# Major facilitator superfamily protein (At3g01930), Arabidopsis thaliana

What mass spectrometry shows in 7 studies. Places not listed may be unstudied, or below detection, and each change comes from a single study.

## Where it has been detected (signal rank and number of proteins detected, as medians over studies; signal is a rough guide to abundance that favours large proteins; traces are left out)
• root; no. 2400 of 6600 (3 studies, 1700 to 2700)
• seed; no. 4300 of 7800 (1 study)
• whole plant; no. 3500 of 5100 (2 studies, 2600 to 4500)

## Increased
• nitrogen starvation vs control with nitrogen, in atg5 knockout, in Arabidopsis thaliana plants: quantified only in atg5 N starvation (n=4)

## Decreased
• 24 h white light vs 0 h (etiolated), in whole seedlings of Arabidopsis thaliana Col-0 grown 3 days in the dark: 2.3x (n=3)
• 48 h white light vs 0 h (etiolated), in whole seedlings of Arabidopsis thaliana Col-0 grown 3 days in the dark: 3.3x (n=3)
• 72 h white light vs 0 h (etiolated), in whole seedlings of Arabidopsis thaliana Col-0 grown 3 days in the dark: 3.6x (n=3)
• 96 h white light vs 0 h (etiolated), in whole seedlings of Arabidopsis thaliana Col-0 grown 3 days in the dark: 5.1x (n=3)